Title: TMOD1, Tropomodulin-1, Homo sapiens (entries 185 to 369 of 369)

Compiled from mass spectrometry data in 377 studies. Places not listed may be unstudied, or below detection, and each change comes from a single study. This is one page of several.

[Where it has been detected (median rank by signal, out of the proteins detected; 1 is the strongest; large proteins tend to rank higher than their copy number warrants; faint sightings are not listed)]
- head and neck squamous cell carcinoma tumor [#4400 of 9200 (1 study)]
- colorectal tumor [#3700 of 6600 (2 studies, 2000 to 5500)]
- fibroblasts (Homo sapiens with Murine respirovirus) [#3900 of 7300 (1 study)]
- A549 cells [#4200 of 7700 (4 studies, 3000 to 5300)]
- synovial fibroblasts [#3700 of 6000 (1 study)]
- skin [#3500 of 5200 (3 studies, 1500 to 3600)]
- U937 cells [#3500 of 5200 (2 studies, 1900 to 5100)]
- cerebral organoids [#3800 of 6100 (1 study)]
- HEK293 cells [#4200 of 7400 (16 studies, middle half 3200 to 4400)]
- UT-7 cells [#3700 of 5900 (1 study)]
- dermal microvascular endothelial cells [#4000 of 6500 (1 study)]
- melanoma [#4200 of 7300 (1 study)]
- iPSC-derived neural cells [#4500 of 8300 (1 study)]
- lung tumor [#4100 of 6800 (2 studies, 3800 to 4500)]
- kidney tubulointerstitium [#4100 of 6800 (1 study)]
- valve interstitial cells [#4400 of 7600 (1 study)]
- GAMG cells [#4200 of 7000 (2 studies, 3900 to 4500)]
- fibroblasts (Homo sapiens with human cytomegalovirus) [#4100 of 6600 (1 study)]
- exocrine pancreas [#4200 of 6700 (1 study)]
- iPSC-derived retinal pigment epithelium [#4500 of 7600 (1 study)]
- OVCAR-3 cells [#4800 of 8700 (2 studies, 4700 to 5000)]
- mammary xenograft tumor (Homo sapiens with Mus musculus) [#4700 of 8100 (1 study)]
- THP-1 macrophages (Homo sapiens with Vaccinia virus) [#4500 of 7200 (1 study)]
- RC-K8 cells [#4700 of 7800 (1 study)]
- peripheral blood mononuclear cells [#4200 of 6300 (1 study)]
- THP-1 macrophages [#4600 of 7100 (1 study)]
- LNCaP AI cells [#4500 of 6700 (1 study)]
- U2OS cells [#4700 of 7400 (1 study)]
- Huh7 cells [#5600 of 10000 (2 studies, 5200 to 6000)]
- MM.1S cells [#4600 of 7000 (3 studies, 2200 to 5600)]
- KYSE-270 cells [#5100 of 8300 (1 study)]
- COR-L24 cells [#5300 of 8500 (1 study)]
- MCF-7 cells [#5000 of 7400 (1 study)]
- Flp-In T-REx 293 cells [#5400 of 8300 (1 study)]
- A549 cells (Homo sapiens with Influenza A virus) [#5600 of 8600 (1 study)]
- induced pluripotent stem cells [#5400 of 7900 (1 study)]
- HUVEC [#5700 of 8500 (1 study)]
- lymphoma cell lines [#5900 of 9100 (1 study)]
- trophectoderm-like cells [#5800 of 8600 (1 study)]
- SK-MEL-28 cells [#7500 of 11000 (1 study)]

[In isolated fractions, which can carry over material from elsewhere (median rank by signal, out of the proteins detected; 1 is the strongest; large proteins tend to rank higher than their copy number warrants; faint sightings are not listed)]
- red blood cells, membranes [#23 of 770 (2 studies, 19 to 27)]
- red blood cells, membrane vesicles [#29 of 410 (1 study)]
- NBL-S cells, plasma membrane [#450 of 4800 (1 study)]
- spinal cord, synaptoneurosomes [#710 of 5500 (1 study)]
- NB-EBC1 cells, plasma membrane [#740 of 5000 (1 study)]
- SK-N-BE(2)-C cells, plasma membrane [#1000 of 4900 (1 study)]
- neuroblastoma xenograft, plasma membrane [#1000 of 4300 (1 study)]
- cerebral cortex, microvessels [#1300 of 6100 (1 study)]
- SH-SY5Y cells, plasma membrane [#1300 of 4600 (1 study)]
- angular gyrus, sarkosyl-insoluble fraction [#2100 of 7500 (1 study)]

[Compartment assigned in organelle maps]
- actin cytoskeleton [U2OS cells, HEK293 cells]
- cytosol, including cytoskeleton [HCC827 cells, NCI-H322 cells]

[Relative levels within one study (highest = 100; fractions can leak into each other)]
- autonomic ganglia cancer cell lines 100, ovary cancer cell lines 52, central nervous system cancer cell lines 37, endometrium cancer cell lines 36, down to pleura cancer cell lines 14
- HCC70 cells 100, HCC1937 cells 25, HCC1954 cells 25, HCC1187 cells 20, down to SK-BR-3 cells 8
- HCC1143 cells 100, BT-20 cells 50, HCC1419 cells 27, HCC38 cells 24, down to MDA-MB-157 cells 21
- MDA-MB-468 cells 100, HCC1937 cells 24, SUM185PE cells 17, HCC2157 cells 16, down to MDA-MB-453 cells 10
- hepatocytes 100, liver sinusoidal endothelial cells 2
- foreskin fibroblasts 100
- red blood cells 100, reticulocytes 43, bone marrow reticulocytes 40
- MOLM-16 cells 100, K562 cells 45, NOMO-1 cells 26
- fractions of HEK293T cells: microsomes 100, REEP5-positive ER membrane vesicles 54, whole 47
- fractions of aorta: anion exchange early peak 100, whole extract 25, anion exchange late peak 10

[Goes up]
- human A431 epidermoid carcinoma cells; gefitinib (48 h) vs untreated, both with control siRNA: 1.4× (n=3)
- human ASC/TERT1 adipose-derived mesenchymal stem cells carrying an empty vector; osteogenic induction for 14 days vs growth medium (day 0), mock control cells: quantified only in mock day 14 (n=3)
- 10-week cortical organoids differentiated from human induced pluripotent stem cells vs human induced pluripotent stem cells (UCLiOO017-A-1 line); cortical organoids (IDMA medium) vs undifferentiated iPSCs: quantified only in IDMA organoid (n=3)
- cultured human cells (FamC set); Torin plus CK2 inhibitor vs Torin alone: 1.6× (n=4)
- human Daoy medulloblastoma cells; LIN28B siRNA vs non-targeting control siRNA: 7.5× (n=3)
- FACS-sorted erythroid cells from in vitro differentiation of human CD34+ hematopoietic stem and progenitor cells; late basophilic stage vs proerythroblast/early basophilic stage: 1.8× (n=4)
- FACS-sorted erythroid cells from in vitro differentiation of human CD34+ hematopoietic stem and progenitor cells; polychromatophilic stage vs late basophilic stage: 2.1× (n=4)
- FACS-sorted erythroid cells from in vitro differentiation of human CD34+ hematopoietic stem and progenitor cells; orthochromatic stage vs polychromatophilic stage: 1.6× (n=4)
- human GSC456 glioblastoma stem cells; YRDC knockdown vs control knockdown, both in high threonine medium: 2.8× (n=4)
- human HEK293 cells; MRPS27 knockout vs wild type: 2.7× (n=4)
- human HEK293 cells; ATP5F1B knockout vs wild type: 1.8× (n=3)
- human HEK293T cells; chronic heat stress 39 °C for 1 day vs 37 °C, wild type: 1.6× (n=3)
- human HEK293T cells; chronic heat stress 39 °C for 4 days vs 37 °C, wild type: 2× (n=3)
- human HEK293T cells; chronic heat stress 39 °C for 4 days vs 37 °C, Hsp90α knockout: 1.8× (n=3)
- human HEK293T cells; chronic heat stress 39 °C for 4 days vs 37 °C, Hsp90β knockout: 1.8× (n=3)
- human HEK293T cells; TIMMDC1 knockout vs wild type: 1.6× (n=3)
- human hematopoietic stem cells cultured ex vivo; day 11 vs day 7 of culture: 10× (n=4)
- human imBMEP-A immortalized bone marrow erythroid progenitor cells; day 7 vs day 0 of differentiation: 2.6× (n=8)
- H9 human embryonic stem cells differentiating into induced neurons by NGN2 induction; day 1 vs day 0 of neuronal differentiation: 1.6× (n=2)
- H9 human embryonic stem cells differentiating into induced neurons by NGN2 induction; day 2 vs day 0 of neuronal differentiation: 3.2× (n=2)
- H9 human embryonic stem cells differentiating into induced neurons by NGN2 induction; day 4 vs day 0 of neuronal differentiation: 1.6× (n=2)
- human iPSC-derived NGN2-induced glial-free excitatory neurons (igNeurons) differentiated from iPSCs; 9 days of differentiation vs undifferentiated iPSCs: quantified only in Day 9 (n=3)
- human iPSC-derived NGN2-induced glial-free excitatory neurons (igNeurons) differentiated from iPSCs; day 40 neurons vs undifferentiated iPSCs: quantified only in Day 40 (n=3)
- human iPSC-derived cells carrying doxycycline-inducible NGN2, cultured feeder-free; day 14 of neuronal induction vs undifferentiated iPSCs: quantified only in Day 14 neurons (n=3)
- human iPSC-derived cardiomyocytes; day 60 vs day 5 of maturation, wild type: quantified only in WT day 60 flat (n=3)
- human iPSC-derived cardiomyocytes; day 60 vs day 5 of maturation, cTnC D65A mutant: 100× (n=3)
- human KOLF2.1J iPSCs differentiated into neurons in culture; day 10 of neuronal differentiation vs undifferentiated iPSCs: 3.3× (n=5)
- human KOLF2.1J iPSCs differentiated into neurons in culture; day 14 of neuronal differentiation vs undifferentiated iPSCs: 14× (n=5)
- human KOLF2.1J iPSCs differentiated into neurons in culture; day 21 of neuronal differentiation vs undifferentiated iPSCs: 20× (n=5)
- human KOLF2.1J iPSCs differentiated into neurons in culture; day 28 of neuronal differentiation vs undifferentiated iPSCs: 9.4× (n=5)
- human Ff-I01 iPSCs differentiated into hepatocyte-like cells in 2D culture; day 4 of differentiation vs day 0 iPSCs: 9.8× (n=2)
- human Ff-I01 iPSCs differentiated into hepatocyte-like cells in 2D culture; day 7 of differentiation vs day 0 iPSCs: 6.1× (n=3)
- human Ff-I01 iPSCs differentiated into hepatocyte-like cells in 2D culture; day 9 of differentiation vs day 0 iPSCs: 4.5× (n=3)
- human Ff-I01 iPSCs differentiated into hepatocyte-like cells in 2D culture; day 11 of differentiation vs day 0 iPSCs: 3.3× (n=3); this study has 2 more such comparisons
- human K562 cells with SNORD127 gene inactivated; PMA vs untreated, in SNORD127-inactivated cells: 2.6× (n=3)
- human K562 cells with SNORD91A gene inactivated; PMA vs untreated, in SNORD91A-inactivated cells: 1.8× (n=4)
- human K562 cells stably transduced with a lentiviral vector; LIN28A overexpression vs empty vector: 1.4× (n=3)
- immortalized human KM155C25 skeletal muscle satellite cells; differentiation day 1 (24 h) vs proliferating myoblasts (day -1): 1.3× (n=3)
- immortalized human KM155C25 skeletal muscle satellite cells; differentiation day 2 (48 h) vs proliferating myoblasts (day -1): 3× (n=3)
- immortalized human KM155C25 skeletal muscle satellite cells; differentiation day 3 (72 h) vs proliferating myoblasts (day -1): 6.1× (n=3)
- immortalized human KM155C25 skeletal muscle satellite cells; differentiation day 4 (96 h) vs proliferating myoblasts (day -1): 8.6× (n=3)
- primary human myotubes differentiated in culture from skeletal muscle myoblasts in serum-free medium; IGF1 supplementation vs none, day 3 of differentiation: 2.7× (n=4)
- primary human myotubes differentiated in culture from skeletal muscle myoblasts in serum-free medium; IGF1 supplementation vs none, day 5 of differentiation: 2.1× (n=4)
- primary human myotubes differentiated in culture from skeletal muscle myoblasts in serum-free medium; day 10 vs day 1 of differentiation, without IGF1: 5.9× (n=4)
- primary human myotubes differentiated in culture from skeletal muscle myoblasts in serum-free medium; day 10 vs day 1 of differentiation, with IGF1: 8.7× (n=4)
- human NB1 neuroblastoma cells; ALKAL2 with lorlatinib vs ALKAL2 alone, 24 h: 1.4× (n=2)
- human erythrocytes isolated from peripheral blood vs human circulating reticulocytes isolated from peripheral blood; erythrocytes vs circulating reticulocytes: 2.3× (n=4)
- erythrocyte membrane vesicles from human donor erythrocytes, purified by ultracentrifugation on a citrate cushion; blood frozen at -80 °C for 21 days vs fresh, ultracentrifuged vesicles: 4.4× (n=3)
- human ReNcell neural stem cells differentiated into neurons; day 3 vs day 0 of neuronal induction, 2D culture: 2.4× (n=2)
- human ReNcell neural stem cells differentiated into neurons; day 8 vs day 0 of neuronal induction, 2D culture: 4.3× (n=2)
- human ReNcell neural stem cells differentiated into neurons; day 18 vs day 0 of neuronal induction, 2D culture: 1.7× (n=2)
- in vitro differentiated human SGBS adipocytes; rosiglitazone vs DMSO (8 days): 1.7× (n=3)
- in vitro differentiated human SGBS adipocytes; 10 µM TBBPA vs DMSO (8 days): 2.5× (n=4)
- in vitro differentiated human SGBS adipocytes; 10 µM TBBPS vs DMSO (8 days): 1.7× (n=4)
- human SH-SY5Y neuroblastoma cells; differentiated vs undifferentiated, wild type: 2.2× (n=3)
- full-thickness skin biopsies from leg wounds of healthy older adults; 2 days after wounding vs 1 day after wounding: 1.3× (n=14)
- human naive pluripotent stem cells differentiated in 2D culture toward trophectoderm; 2% DMSO vs N2B27 medium without DMSO: 2.7×
- human U251 glioblastoma cells under continuous temozolomide treatment; temozolomide for 3 days vs untreated: 2.4× (n=5)
- human U251 glioblastoma cells under continuous temozolomide treatment; temozolomide for 13 days vs untreated: 2.2× (n=5)
- tissue-engineered human veins; reconditioning with whole blood vs decellularized: 1.3× (n=15)
- human WI-38 fibroblast cells; aging vs control: 3.3×

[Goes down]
- human A549 lung epithelial cells carrying an ISG15-promoter Renilla reporter (AIR cells); IFN-beta deltaS13 10x vs mock: 1.7× (n=3)
- adrenal gland tissue from children; adrenocortical tumour vs normal adrenal tissue: 2.1× (n=32)
- surgically resected breast tissue from patients with triple-negative breast cancer; triple-negative breast tumor vs matched adjacent non-tumor tissue: 7.8× (n=9)
- brain microvessels isolated from post-mortem human cortex; development group (neonates and infants) vs children and adults: 2.6× (n=10)
- colon tissue from colorectal cancer patients; colorectal cancer tumor vs adjacent normal tissue: 1.9× (n=45)
- cultured human cells; Toxoplasma gondii infection vs uninfected: quantified only in uninfected (n=6)
- embryoid bodies differentiated from human H9 embryonic stem cells vs human H9 embryonic stem cells; embryoid body differentiation vs undifferentiated stem cells: 3.8× (n=3)
- esophageal biopsies from humans; Barrett's esophagus vs normal esophagus: 5.3× (n=5)
- microdissected parenchymal regions of pancreas from pancreatic ductal adenocarcinoma patients; neoplastic parenchyma vs histologically healthy acinar parenchyma: 2.3× (n=9)
- human HEK293 cells; BI03058451 (1 µM, 24 h) vs DMSO: 1.4× (n=3)
- human HEK293 cells; cycloheximide (100 µg/ml, 24 h) vs DMSO: 1.3× (n=3)
- human HEK293 cells; CC-885 (1 µM, 24 h) vs DMSO: 1.3× (n=3)
- human HEK293 wild-type cells; hypoxia (1% O2, 1 week) vs normoxia (21% O2): 1.5× (n=3)
- human HEK293T cells; MLN4924 vs DMSO in cysteine-free medium: 1.7× (n=4)
- H9 human embryonic stem cells differentiating into induced neurons by NGN2 induction; day 12 vs day 0 of neuronal differentiation: 1.5× (n=2)
- lysosomes isolated by Lyso-IP from human K562 CRISPRi cells (total lysosomal extract); ATP6V1E1 knockdown vs non-targeting control: 1.6× (n=3)
- lung tissue of non-small cell lung cancer patients; lung tumor vs normal tumor-adjacent tissue: 2.9× (n=25)
- early-stage non-small cell lung cancer tumours; squamous cell carcinoma vs adenocarcinoma: 1.3× (n=32)
- early-stage non-small cell lung cancer tumours; large cell carcinoma vs adenocarcinoma: 1.7× (n=22)
- human LX-2 hepatic stellate cell line lysates; TGF-β1 vs untreated: 1.8× (n=6)
- human NCI-H1944 lung adenocarcinoma cells; IFN-γ (24 h) vs no IFN-γ, both with PTP4A1 siRNA: 1.3× (n=3)
- human high-grade serous ovarian cancer cells; BCL2 inhibitor (72 h) vs DMSO: 1.5× (n=3)
- human high-grade serous ovarian cancer cells; MEK inhibitor (72 h) vs DMSO: 1.7× (n=3)
- pancreatic cells differentiated in vitro from human embryonic stem cell line HUES8; day 59 duct-like organoids vs day 13 pancreatic progenitors: 2.2× (n=3)
- human ReNcell neural stem cells differentiated into neurons; day 8 vs day 0 of neuronal induction, 3D culture: 1.4× (n=2)
- human ReNcell neural stem cells differentiated into neurons; day 18 vs day 0 of neuronal induction, 3D culture: 2.8× (n=2)
- human induced pluripotent stem cell-derived retinal pigment epithelium monolayers; 48 h after enzymatic dissociation vs undissociated monolayer: 1.9× (n=3)
- human SH-SY5Y neuroblastoma cells; heterozygous USP7 knockout vs wild type, differentiated: 1.7× (n=3)
- human SH-SY5Y neuroblastoma cells; differentiation for 10 days vs undifferentiated, wild type: 2.2× (n=3)
- human SK-N-BE2 neuroblastoma cells; VZV infection (48 h) vs uninfected: 1.9× (n=12)
- human SK-N-BE2 neuroblastoma cells; VZV infection (22 h) vs uninfected: 2.2× (n=4)
- human SK-N-BE2 neuroblastoma cells; VZV infection (30 h) vs uninfected: 1.8× (n=4)
- human SKOV3-IP1 ovarian cancer cells; 500 nM decitabine vs untreated: 3.4× (n=3)
- undifferentiated human THP-1 monocytic cells; 20 nm ammonium gold nanoparticles (15 µg/mL, 24 h) vs untreated: 1.9× (n=3)
- human THP-1 cells; Semliki Forest virus infection vs mock: 1.8× (n=4)
- human THP-1 monocytic cells; 40 nM bis-HTE-dd-cGAMP for 18 h vs untreated: 1.5× (n=4)

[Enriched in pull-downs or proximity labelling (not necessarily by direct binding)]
- anti-HA pull-downs from human HEK293 cells; wild-type HA-N-MYC pull-down vs control pull-down: 3× (n=2)
- anti-HA pull-downs from human HEK293 cells; P44L HA-N-MYC pull-down vs control pull-down: 2.3× (n=2)
- immunoprecipitates from human HEK293T cells; anti-GFP vs anti-IgG pull-down, cells expressing GFP: quantified only in anti-GFP, GFP (n=3)
- immunoprecipitates from human HEK293T cells; anti-GFP vs anti-IgG pull-down, cells expressing GFP-SPP: quantified only in anti-GFP, GFP-SPP (n=3)
- immunoprecipitates from human HEK293T cells; anti-GFP vs anti-IgG pull-down, cells expressing mRFP-Q74 and GFP: quantified only in anti-GFP, Q74+GFP (n=3)
- immunoprecipitates from human HEK293T cells; anti-GFP vs anti-IgG pull-down, cells expressing mRFP-Q74 and GFP-SPP: quantified only in anti-GFP, Q74+SPP (n=3)
- Strep-Tactin pull-downs from human HEK293T cells; AKAP2 pull-down vs empty vector pull-down: quantified only in AKAP2 bait (n=3)
- anti-FLAG pull-downs from human HEK293T cells expressing dCas9 and a CXCR4-targeting gRNA; MCP-BEL1-VP16x2 pull-down vs unfused MCP pull-down: quantified only in BEL1-VP16x2 (n=4)
- anti-FLAG pull-downs from human HEK293T cells expressing dCas9 and a CXCR4-targeting gRNA; MCP-VP16x2-BEL1 pull-down vs unfused MCP pull-down: quantified only in VP16x2-BEL1 (n=4)
- anti-FLAG pull-downs from human HEK293T cells expressing dCas9 and a CXCR4-targeting gRNA; MCP-VIRF2-ICP4-11-MLLx3 pull-down vs unfused MCP pull-down: quantified only in VIRF2-ICP4-MLLx3 (n=4)
- StcE E447D mucin pull-downs from human OVCAR-3 ovarian cancer cell lysate vs human OVCAR-3 ovarian cancer cell lysate; StcE E447D pull-down vs unenriched lysate: 110× (n=3)
- streptavidin pull-downs of biotinylated proteins from human RKO cells expressing TurboID-TRIM52 vs streptavidin pull-downs of biotinylated proteins from human RKO cells expressing TurboID-EGFP; TurboID-TRIM52 pull-down vs TurboID-EGFP pull-down, both with epoxomicin: 3.1× (n=3)

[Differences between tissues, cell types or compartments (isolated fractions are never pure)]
- Homo sapiens; embryonal carcinoma cells vs foreskin fibroblasts: quantified only in Fibroblasts (n=3)
- Homo sapiens; primary adipocytes vs stromal vascular fraction: 3.2× lower (n=7)
- guanidine-HCl extracts of thoracic aortic aneurysm tissue from patients; anion exchange early peak vs protein extract: 3.9× higher (n=3)
- guanidine-HCl extracts of thoracic aortic aneurysm tissue from patients; anion exchange late peak vs early peak: 10× lower (n=3)
- Homo sapiens; embryonic stem cells vs foreskin fibroblasts: quantified only in Fibroblasts (n=3)
- Homo sapiens foreskin fibroblasts; nuclear vs cytoplasmic fraction, mock-infected: 2.6× higher (n=3)
- Homo sapiens HEK293F cells; nuclear fraction vs cytoplasmic fraction: 2.7× higher (n=4)
- human HEK293T cells expressing cleavable epitope-tagged REEP5; microsomes vs cell lysate: 2× higher (n=3)
- Homo sapiens; hiPS cells vs HEK293 cells, both carrying inducible KRAB-dCas9: 4.5× lower (n=3)
- Homo sapiens; KURAMOCHI vs CAOV3 cells: 1.9× higher (n=6)
- Homo sapiens; liver sinusoidal endothelial cells vs hepatocytes: 49× lower (n=3)
- Homo sapiens; islets vs exocrine tissue, non-pregnant: 2.3× higher (n=6)
- Homo sapiens; skull vs pelvis: 1.8× higher (n=15)

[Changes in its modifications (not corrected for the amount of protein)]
- K354 ubiquitylation (GlyGly on lysine) (P28289): left atrial appendage tissue of patients undergoing cardiac valve surgery; atrial fibrillation vs sinus rhythm: 1.7× lower (n=3)